Lipid changes in mouse bone marrow-derived macrophages stimulated through TLR4 (rows 1–147 of 442)

Wild-type C57BL/6J bone marrow-derived macrophages were treated for 48 h with a ligand of Toll-like receptor 4, the receptor for bacterial lipopolysaccharide, and compared with untreated cells. TLR4 signalling drives a strong inflammatory program that also reshapes lipid metabolism. Lipids were quantified by direct-infusion shotgun lipidomics.

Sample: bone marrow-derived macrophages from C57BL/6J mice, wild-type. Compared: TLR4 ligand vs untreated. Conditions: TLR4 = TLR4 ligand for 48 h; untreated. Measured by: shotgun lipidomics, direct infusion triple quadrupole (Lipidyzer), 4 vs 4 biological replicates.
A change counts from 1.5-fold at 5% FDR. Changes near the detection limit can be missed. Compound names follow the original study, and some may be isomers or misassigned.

Of 538 compounds compared, 438 were higher and 4 lower in “TLR4” than in “untreated”.

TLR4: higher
TG 16:0_31:0 | 59-fold
TG 18:0_31:0 | 44-fold
TG 14:0_33:0 | 43-fold
TG 15:0_32:0 | 35-fold
TG 16:0_31:1 | 35-fold
TG 16:0_33:0 | 34-fold
TG 14:0_33:1 | 33-fold
TG 18:1_31:0 | 32-fold
TG 16:0_33:1 | 29-fold
TG 18:1_29:0 | 27-fold
TG 14:0_32:0 | 27-fold
TG 14:0_30:0 | 27-fold
TG 16:0_30:0 | 26-fold
TG 15:0_34:0 | 25-fold
TG 18:0_33:0 | 24-fold
TG 22:6_33:1 | 23-fold
TG 18:0_33:1 | 21-fold
TG 16:0_35:0 | 20-fold
TG 16:0_36:7 | 20-fold
TG 15:0_32:1 | 20-fold
TG 14:0_35:1 | 19-fold
TG 15:0_34:1 | 19-fold
TG 18:1_33:0 | 19-fold
TG 14:0_32:1 | 18-fold
TG 16:1_31:0 | 18-fold
TG 15:0_36:1 | 17-fold
CE 14:0 | 17-fold
TG 16:0_32:0 | 17-fold
TG 17:0_32:0 | 17-fold
TG 14:0_34:0 | 16-fold
TG 14:0_35:2 | 16-fold
TG 16:0_33:2 | 16-fold
TG 16:0_30:1 | 16-fold
TG 18:0_30:0 | 15-fold
TG 18:1_31:1 | 15-fold
TG 16:0_35:1 | 15-fold
TG 18:1_34:6 | 15-fold
TG 20:1_30:0 | 14-fold
TG 16:0_39:1 | 14-fold
TG 18:1_33:1 | 14-fold
TG 14:0_34:1 | 14-fold
CE 20:1 | 14-fold
TG 16:0_37:0 | 13-fold
TG 16:0_32:1 | 12-fold
TG 18:1_30:0 | 12-fold
TG 20:0_32:0 | 12-fold
TG 16:1_30:0 | 12-fold
TG 14:0_36:0 | 12-fold
TG 22:6_32:0 | 12-fold
TG 18:1_35:0 | 11-fold
TG 16:1_33:0 | 11-fold
TG 18:0_35:1 | 11-fold
TG 17:0_34:0 | 11-fold
TG 16:0_34:0 | 11-fold
TG 18:0_32:0 | 10-fold
TG 16:0_38:0 | 10-fold
TG 16:0_40:1 | 10-fold
TG 14:0_36:1 | 10-fold
TG 16:0_35:2 | 10-fold
TG 17:0_30:0 | 10-fold
TG 15:0_36:2 | 10-fold
TG 16:0_37:1 | 9.8-fold
TG 16:1_33:1 | 9.5-fold
TG 16:1_32:0 | 9.4-fold
TG 16:0_34:1 | 9.3-fold
DG 14:0_16:0 | 9.3-fold
TG 16:0_38:6 | 9.1-fold
TG 20:4_32:0 | 8.9-fold
TG 18:1_32:0 | 8.8-fold
TG 14:0_34:2 | 8.7-fold
DG 16:0_16:0 | 8.6-fold
TG 17:0_32:1 | 8.6-fold
TG 20:1_32:0 | 8.6-fold
TG 22:5_34:0 | 8.5-fold
TG 22:5_32:0 | 8.5-fold
CE 18:0 | 8.5-fold
TG 22:6_34:0 | 8.3-fold
TG 16:0_38:5 | 8.2-fold
TG 17:0_34:1 | 8.1-fold
TG 16:0_36:0 | 8-fold
TG 15:0_34:2 | 8-fold
TG 14:0_36:2 | 7.9-fold
TG 18:0_32:1 | 7.9-fold
TG 14:0_38:2 | 7.7-fold
TG 18:1_38:7 | 7.7-fold
TG 18:1_30:1 | 7.7-fold
CE 18:1 | 7.7-fold
TG 16:0_32:2 | 7.5-fold
TG 20:4_34:0 | 7.4-fold
PC 16:0/14:1 | 7.3-fold
TG 18:1_37:0 | 7.2-fold
TG 17:0_36:1 | 7.1-fold
TG 16:0_40:2 | 7.1-fold
TG 16:0_40:7 | 7.1-fold
CE 15:0 | 7-fold
TG 16:0_36:4 | 7-fold
TG 18:1_35:1 | 6.9-fold
TG 16:0_38:1 | 6.9-fold
TG 18:0_34:0 | 6.8-fold
TG 16:0_40:5 | 6.8-fold
TG 16:0_36:1 | 6.7-fold
TG 18:0_38:6 | 6.6-fold
TG 16:0_40:4 | 6.5-fold
TG 16:1_32:1 | 6.4-fold
TG 16:1_36:7 | 6.4-fold
TG 18:1_32:1 | 6.3-fold
TG 20:1_32:1 | 6.3-fold
TG 16:0_37:2 | 6.3-fold
TG 22:4_34:0 | 6.2-fold
TG 18:1_37:1 | 6.2-fold
TG 20:0_34:1 | 6.2-fold
TG 16:0_34:2 | 6.2-fold
TG 18:1_40:1 | 6.1-fold
TG 16:0_38:4 | 6.1-fold
TG 18:1_38:0 | 6-fold
Hex2Cer 16:0 | 6-fold
TG 18:0_34:1 | 6-fold
TG 18:1_37:4 | 5.9-fold
TG 16:1_34:0 | 5.9-fold
TG 18:0_38:5 | 5.9-fold
TG 18:0_36:0 | 5.9-fold
CE 17:0 | 5.8-fold
TG 18:2_32:0 | 5.8-fold
TG 16:0_37:3 | 5.8-fold
TG 18:0_40:6 | 5.8-fold
TG 22:6_36:1 | 5.7-fold
TG 20:1_34:0 | 5.6-fold
TG 22:6_34:1 | 5.6-fold
TG 18:1_34:0 | 5.6-fold

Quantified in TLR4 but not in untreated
PC 18:0/14:1 | 4/4 replicates
PE 16:0/14:1 | 4/4 replicates
Hex2Cer 22:0 | 4/4 replicates
TG 16:0_28:0 | 4/4 replicates
PE 14:0/18:2 | 4/4 replicates
TG 15:0_30:0 | 4/4 replicates
TG 16:0_36:6 | 4/4 replicates
TG 18:1_28:0 | 4/4 replicates
DG 14:0_14:0 | 4/4 replicates
TG 16:0_37:4 | 4/4 replicates
TG 16:0_40:8 | 4/4 replicates
CE 22:1 | 4/4 replicates
TG 18:0_28:0 | 4/4 replicates
Cer 18:1;O2/26:0 | 4/4 replicates

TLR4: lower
DG 18:1_20:3 | 2.7-fold
PE P-18:1/16:0 | 2-fold
PC 18:2/18:2 | 1.6-fold

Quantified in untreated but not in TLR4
PE O-16:0/22:2 | 4/4 replicates

Triacylglycerols with saturated chains dominate the increases, many rising 20- to 60-fold from low resting levels, and ceramides such as Cer 18:1;O2/18:0 also rise. Very few species fall. Triacylglycerol names such as TG 16:0_31:0 give one identified acyl chain plus the summed composition of the other two.